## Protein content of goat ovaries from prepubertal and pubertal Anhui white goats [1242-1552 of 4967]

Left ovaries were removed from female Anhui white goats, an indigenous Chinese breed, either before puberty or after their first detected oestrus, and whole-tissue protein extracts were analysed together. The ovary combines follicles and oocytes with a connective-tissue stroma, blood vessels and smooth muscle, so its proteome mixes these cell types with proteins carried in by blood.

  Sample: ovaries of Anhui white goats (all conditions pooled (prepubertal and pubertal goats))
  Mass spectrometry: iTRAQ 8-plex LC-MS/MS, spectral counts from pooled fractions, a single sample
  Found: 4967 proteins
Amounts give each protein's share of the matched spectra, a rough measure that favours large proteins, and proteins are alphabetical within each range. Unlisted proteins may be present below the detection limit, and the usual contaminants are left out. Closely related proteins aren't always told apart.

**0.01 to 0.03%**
  A0A2R4N9K0 – Lactotransferrin
  A0A452DQ78 – Uncharacterized protein
  A0A452DR84 – 40S ribosomal protein S25
  A0A452E9L8 – Ig-like domain-containing protein
  A0A452EJ76 – S-phase kinase-associated protein 1
  A0A452EVZ5 – Ig-like domain-containing protein
  A0A452F9T5 – Collectin-12
  A0A452FP41 – Long-chain-fatty-acid--CoA ligase
  A0A452FU96 – NADPH--hemoprotein reductase
  A0A8C2N6W6 – Roundabout guidance receptor 2
  A0A8C2NF81 – F-actin-capping protein subunit beta
  A0A8C2P196 – Rap1 GTPase-GDP dissociation stimulator 1
  A0A8C2P231 – Importin subunit alpha
  A0A8C2PGK6 – Metastasis-associated protein MTA2
  A0A8C2PIE4 – Actin filament-associated protein 1-like 2
  A0A8C2QZU7 – Mitotic arrest deficient 1 like 1
  A0A8C2QZW3 – Peroxiredoxin-5
  A0A8C2R9H4 – Serine/threonine-protein phosphatase
  A0A8C2RJW1 – Immunoglobulin V-set domain-containing protein
  A0A8C2RMG3 – 14-3-3 domain-containing protein
  A0A8C2RZ80 – Chloride intracellular channel protein
  A0A8C2S7W1 – Serine/arginine-rich splicing factor 3
  A0A8C2S995 – Tenascin XB
  A0A8C2XXF2 – protein-ribulosamine 3-kinase
  A0A8C2XZ51 – Sushi repeat containing protein X-linked
  A0A8C2Y0U5 – Tumor susceptibility 101
  A0A8C2Y0Z4 – F-actin-capping protein subunit beta
  A0A8C2Y4J3 – Stabilin 1
  ABAT – 4-aminobutyrate aminotransferase, mitochondrial
  ABCE1 – ATP-binding cassette sub-family E member 1
  ACOT9 – Acyl-CoA thioesterase 9
  ADA – Adenosine deaminase
  ADK – Adenosine kinase
  ADPRS – ADP-ribosylhydrolase ARH3
  ADSL – Adenylosuccinate lyase
  ADSS2 – Adenylosuccinate synthetase isozyme 2
  AGK – Acylglycerol kinase, mitochondrial
  AGO2 – Protein argonaute-2
  ALAD – Delta-aminolevulinic acid dehydratase
  ALDH1A2 – Aldehyde dehydrogenase 1 family member A2
  ALDH5A1 – Succinate-semialdehyde dehydrogenase
  AP3M1 – AP-3 complex subunit mu-1
  APIP – Methylthioribulose-1-phosphate dehydratase
  APOC3 – Apolipoprotein C-III
  ARFGEF1 – ARF guanine nucleotide exchange factor 1
  ARHGAP10 – Rho GTPase-activating protein 10
  ARHGAP35 – Rho GTPase-activating protein 35
  ARHGEF1 – Rho guanine nucleotide exchange factor 1
  ARHGEF2 – Rho guanine nucleotide exchange factor 2
  ARL3 – ADP-ribosylation factor-like protein 3
  ARL6IP5 – PRA1 family protein
  ATP6V1B2 – Vacuolar proton pump subunit B
  ATXN10 – Ataxin-10
  ATXN2L – Ataxin 2 like
  BCLAF1 – BCL2 associated transcription factor 1
  BIN1 – Myc box-dependent-interacting protein 1
  BLMH – Bleomycin hydrolase
  BRD4 – Bromodomain-containing protein 2
  CAB39 – Calcium binding protein 39
  CAND2 – Cullin associated and neddylation dissociated 2 (putative)
  CAPRIN1 – Cell cycle associated protein 1
  CAPZA1 – F-actin-capping protein subunit alpha
  CAV1 – Caveolin
  CCDC93 – Coiled-coil domain-containing protein 93
  CDC42 – Cell division control protein 42 homolog
  CDH11 – Cadherin 11
  CHAMP1 – Chromosome alignment-maintaining phosphoprotein 1
  CHMP4B – Charged multivesicular body protein 4B
  CHORDC1 – Cysteine and histidine-rich domain-containing protein 1
  CLINT1 – Clathrin interactor 1
  CMTR1 – Cap-specific mRNA (nucleoside-2'-O-)-methyltransferase 1
  CNN2 – Calponin
  CNRIP1 – CB1 cannabinoid receptor-interacting protein 1
  COL11A1 – Collagen type XI alpha 1 chain
  COL5A2 – Collagen type V alpha 2 chain
  COPS2 – COP9 signalosome complex subunit 2
  COPS5 – COP9 signalosome complex subunit 5
  CPSF3 – Cleavage and polyadenylation specificity factor subunit 3
  CPSF7 – Cleavage and polyadenylation specificity factor subunit 7
  CRYL1 – L-gulonate 3-dehydrogenase
  CSTF2T – Cleavage stimulation factor subunit 2 tau variant
  CTNNBL1 – Beta-catenin-like protein 1
  CTPS2 – CTP synthase
  CUL2 – Cullin-2
  CUX1 – Homeobox protein cut-like
  CYP20A1 – Cytochrome P450 family 20 subfamily A member 1
  DCTN3 – Dynactin subunit 3
  DDAH1 – Dimethylarginine dimethylaminohydrolase 1
  DDX42 – ATP-dependent RNA helicase DDX42
  DHX30 – ATP-dependent RNA helicase DHX30
  DLG1 – Disks large homolog 1
  DNAJA2 – DnaJ homolog subfamily A member 2
  DRG1 – Developmentally-regulated GTP-binding protein 1
  DSTN – Destrin, actin depolymerizing factor
  DYNC1LI1 – Dynein light intermediate chain
  DYNC2H1 – Cytoplasmic dynein 2 heavy chain 1
  DYNLL1 – Dynein light chain
  ECH1 – Delta(3,5)-Delta(2,4)-dienoyl-CoA isomerase, mitochondrial
  EDF1 – Endothelial differentiation-related factor 1
  EFEMP1 – EGF-containing fibulin-like extracellular matrix protein 1
  EFEMP2 – EGF-containing fibulin-like extracellular matrix protein 2
  EHD4 – EH domain containing 4
  EIF1AX – Eukaryotic translation initiation factor 4C
  EIF2AK2 – Interferon-induced, double-stranded RNA-activated protein kinase
  EIF3D – Eukaryotic translation initiation factor 3 subunit D
  EIF4B – Eukaryotic translation initiation factor 4B
  EMILIN2 – EMILIN-2
  ENPP1 – Alkaline phosphodiesterase I
  EPB41L1 – Protein 4.1
  ERP44 – Endoplasmic reticulum resident protein 44
  ETF1 – Eukaryotic peptide chain release factor subunit 1
  ETFDH – Electron transfer flavoprotein-ubiquinone oxidoreductase
  EXOC3 – Exocyst complex component 3
  F12 – Coagulation factor XII
  FABP5 – Fatty acid binding protein 5
  FAM98B – Family with sequence similarity 98 member B
  FAP – Fibroblast activation protein alpha
  FKBP11 – peptidylprolyl isomerase
  FLOT2 – Flotillin
  FMR1 – Fragile X messenger ribonucleoprotein 1
  FTO – Alpha-ketoglutarate-dependent dioxygenase FTO
  FUBP3 – Far upstream element binding protein 3
  FUCA1 – Alpha-L-fucosidase
  FYCO1 – FYVE and coiled-coil domain-containing protein 1
  G3BP2 – Ras GTPase-activating protein-binding protein 2
  GALM – Aldose 1-epimerase
  GAPVD1 – GTPase-activating protein and VPS9 domain-containing protein 1
  GATD3 – Glutamine amidotransferase class 1 domain containing 3
  GATM – Glycine amidinotransferase
  GBF1 – Golgi-specific brefeldin A-resistance guanine nucleotide exchange factor 1
  GET3 – Guided entry of tail-anchored proteins factor 3, ATPase
  GIT1 – GIT ArfGAP 1
  GJA1 – Gap junction protein
  GNE – Bifunctional UDP-N-acetylglucosamine 2-epimerase/N-acetylmannosamine kinase
  GNL1 – Guanine nucleotide-binding protein-like 1
  GOLGA3 – Golgin A3
  GORASP2 – Golgi reassembly stacking protein 2
  GPC1 – Glypican-1
  GPX7 – Glutathione peroxidase
  GRB2 – Growth factor receptor-bound protein 2
  GRIPAP1 – GRIP1 associated protein 1
  GSS – Glutathione synthetase
  GYS1 – Glycogen [starch] synthase
  HDAC2 – Histone deacetylase 2
  HDGF – Heparin binding growth factor
  HDGFL2 – Hepatoma-derived growth factor-related protein 2
  HEATR1 – HEAT repeat-containing protein 1
  HOOK3 – Hook microtubule tethering protein 3
  HSDL2 – Hydroxysteroid dehydrogenase-like protein 2
  IARS2 – Isoleucine--tRNA ligase, mitochondrial
  IDH3B – Isocitrate dehydrogenase
  IGFALS – Insulin-like growth factor-binding protein complex acid labile subunit
  IKBIP – IKBKB interacting protein
  ILKAP – Integrin-linked kinase-associated serine/threonine phosphatase 2C
  IPO7 – Importin 7
  IPO9 – Importin 9
  ISOC1 – Isochorismatase domain-containing protein 1
  ITGA1 – Integrin alpha-1
  ITGB2 – Integrin beta-2
  KIAA1217 – KIAA1217
  LAMP2 – Lysosome-associated membrane glycoprotein 2
  LANCL1 – Glutathione S-transferase LANCL1
  LARP1 – La ribonucleoprotein 1, translational regulator
  LBP – Lipopolysaccharide-binding protein
  LEMD3 – Inner nuclear membrane protein Man1
  LMAN2 – Lectin, mannose binding 2
  LOC102172789 – Luc7-like protein
  LOC102174478 – Small nuclear ribonucleoprotein E
  LOC102176392 – Non-selective voltage-gated ion channel VDAC3
  LOC102188340 – Carboxylic ester hydrolase
  LOC108633177 – GB1/RHD3-type G domain-containing protein
  LOC108633277 – Uncharacterized protein
  LRBA – Lipopolysaccharide-responsive and beige-like anchor protein
  LRRC47 – Leucine-rich repeat-containing protein 47
  LZTFL1 – Leucine zipper transcription factor-like protein 1
  MACROH2A1 – Core histone macro-H2A
  MANF – Mesencephalic astrocyte derived neurotrophic factor
  MAPRE1 – Microtubule-associated protein RP/EB family member 1
  MAT2A – S-adenosylmethionine synthase
  MAT2B – Methionine adenosyltransferase 2 subunit beta
  MCAM – Cell surface glycoprotein MUC18
  MDR1 – Multidrug resistance protein 1
  MIF – Macrophage migration inhibitory factor
  MMUT – Methylmalonyl-CoA mutase, mitochondrial
  MTOR – Serine/threonine-protein kinase mTOR
  MTREX – Exosome RNA helicase MTR4
  MYBBP1A – MYB binding protein 1a
  NAGA – Alpha-galactosidase
  NAMPT – Nicotinamide phosphoribosyltransferase
  NDUFA10 – NADH dehydrogenase [ubiquinone] 1 alpha subcomplex subunit 10, mitochondrial
  NDUFS3 – NADH dehydrogenase [ubiquinone] iron-sulfur protein 3, mitochondrial
  NEXN – Nexilin
  NFKB2 – Nuclear factor NF-kappa-B p100 subunit
  NHLRC2 – NHL repeat-containing protein 2
  NIPSNAP1 – Nipsnap homolog 1
  NMRAL1 – NmrA-like family domain-containing protein 1
  NOTCH2 – Neurogenic locus notch homolog protein 2
  NSUN2 – tRNA (cytosine(34)-C(5))-methyltransferase
  NUP210 – Nucleoporin 210
  OSBP – Oxysterol-binding protein
  P4HA1 – Prolyl 4-hydroxylase subunit alpha-1
  PACS1 – Phosphofurin acidic cluster sorting protein 1
  PBRM1 – Protein polybromo-1
  PBXIP1 – PBX homeobox interacting protein 1
  PCK2 – Phosphoenolpyruvate carboxykinase
  PCYT1A – choline-phosphate cytidylyltransferase
  PDCD11 – Protein RRP5 homolog
  PDPR – Pyruvate dehydrogenase phosphatase regulatory subunit, mitochondrial
  PDXDC1 – Pyridoxal-dependent decarboxylase domain-containing protein 1
  PFAS – Phosphoribosylformylglycinamidine synthase
  PHLDB1 – Pleckstrin homology-like domain family B member 1
  PICALM – Phosphatidylinositol-binding clathrin assembly protein
  PITRM1 – Presequence protease, mitochondrial
  PKN1 – Serine/threonine-protein kinase N1
  PLCB3 – 1-phosphatidylinositol 4,5-bisphosphate phosphodiesterase
  PLCG1 – 1-phosphatidylinositol 4,5-bisphosphate phosphodiesterase gamma
  PLIN2 – Perilipin
  PLIN3 – Perilipin
  PPFIBP1 – PPFIA binding protein 1
  PPME1 – Protein phosphatase methylesterase 1
  PPP1R21 – Protein phosphatase 1 regulatory subunit 21
  PPP2R2A – Serine/threonine-protein phosphatase 2A 55 kDa regulatory subunit B
  PPP2R5D – Serine/threonine-protein phosphatase 2A 56 kDa regulatory subunit
  PRKDC – DNA-dependent protein kinase catalytic subunit
  PRMT5 – Protein arginine N-methyltransferase 5
  PRP4K – Serine/threonine-protein kinase PRP4 homolog
  PRRC1 – Protein PRRC1
  PSAT1 – Phosphoserine aminotransferase
  PSMA3 – Proteasome subunit alpha type
  PSMB1 – Proteasome subunit beta
  PSMB3 – Proteasome subunit beta
  PSMD7 – 26S proteasome non-ATPase regulatory subunit 7
  PSMD9 – 26S proteasome non-ATPase regulatory subunit 9
  PTGR2 – Prostaglandin reductase 2
  PTK2 – Focal adhesion kinase 1
  PURA – Purine rich element binding protein A
  PYGM – Alpha-1,4 glucan phosphorylase
  RAB5B – small monomeric GTPase
  RAE1 – Rae1 protein homolog
  RBM26 – RNA-binding protein 26
  RCN3 – Reticulocalbin-3
  RELA – RELA proto-onco, NF-kB subunit
  RFC4 – Replication factor C subunit 4
  RNF40 – E3 ubiquitin protein ligase
  RPL10 – Ribosomal protein L10
  RPL10A – Ribosomal protein
  RPL13 – 60S ribosomal protein L13
  RPL18A – 60S ribosomal protein L18a
  RPL24 – Large ribosomal subunit protein eL24
  RPL27 – 60S ribosomal protein L27
  RPL30 – Large ribosomal subunit protein eL30
  RPL38 – Large ribosomal subunit protein eL38
  RPS14 – Small ribosomal subunit protein uS11
  RTRAF – RNA transcription, translation and transport factor protein
  S100A10 – Protein S100-A10
  SCIN – Scinderin
  SEC24B – SEC24 homolog B, COPII coat complex component
  SEC61A1 – SEC61 translocon subunit alpha 1
  SEPTIN4 – Septin 4
  SH3BGRL3 – SH3 domain-binding glutamic acid-rich-like protein
  SH3GL1 – Endophilin-A2
  SLC25A1 – Tricarboxylate transport protein, mitochondrial
  SLC25A10 – Mitochondrial dicarboxylate carrier
  SLC27A1 – Arachidonate--CoA ligase
  SLC4A1 – Anion exchange protein
  SLMAP – Sarcolemmal membrane-associated protein
  SMARCC2 – SWI/SNF related BAF chromatin remodeling complex subunit C2
  SMTN – Smoothelin
  SNRPA1 – Small nuclear ribonucleoprotein polypeptide A'
  SNRPB2 – U1 small nuclear ribonucleoprotein A
  SNRPD2 – Small nuclear ribonucleoprotein Sm D2
  SNW1 – SNW domain-containing protein 1
  SNX12 – Sorting nexin 12
  SNX2 – Sorting nexin-2
  SPART – Spartin
  SRM – Spermidine synthase
  SRSF2 – Serine/arginine-rich splicing factor 2
  SRSF9 – Serine/arginine-rich splicing factor 9
  STAG1 – Cohesin subunit SA
  STAT2 – Signal transducer and activator of transcription
  STAT3 – Signal transducer and activator of transcription
  STK3 – Serine/threonine-protein kinase 3
  STRAP – Serine-threonine kinase receptor-associated protein
  STX7 – Syntaxin-7
  STXBP2 – Syntaxin binding protein 2
  STXBP3 – Syntaxin binding protein 3
  SUCLA2 – Succinate--CoA ligase
  SULT1C4 – Sulfotransferase
  SUN1 – Sad1 and UNC84 domain containing 1
  SUPT5H – Transcription elongation factor SPT5
  SYNE3 – Nesprin-3
  TBC1D9B – TBC1 domain family member 9B
  TFRC – Transferrin receptor protein 1
  THYN1 – Thymocyte nuclear protein 1
  TINAGL1 – Tubulointerstitial nephritis antigen like 1
  TKFC – Triokinase/FMN cyclase
  TPT1 – Translationally-controlled tumor protein
  TRIM2 – Tripartite motif-containing protein 2
  TUBG2 – Tubulin gamma chain
  TXNRD1 – Thioredoxin reductase 1, cytoplasmic
  U2SURP – U2 snRNP-associated SURP motif-containing protein
  UBE2V2 – Ubiquitin conjugating enzyme E2 V2
  UBE4A – Ubiquitin conjugation factor E4
  USP4 – Ubiquitin carboxyl-terminal hydrolase
  VBP1 – Prefoldin subunit 3
  VNN1 – Pantetheinase
  VPS45 – Vacuolar protein sorting-associated protein 45
  VPS4B – vesicle-fusing ATPase
  WASHC5 – WASH complex subunit 5
  WNK1 – non-specific serine/threonine protein kinase
  XPO5 – Exportin-5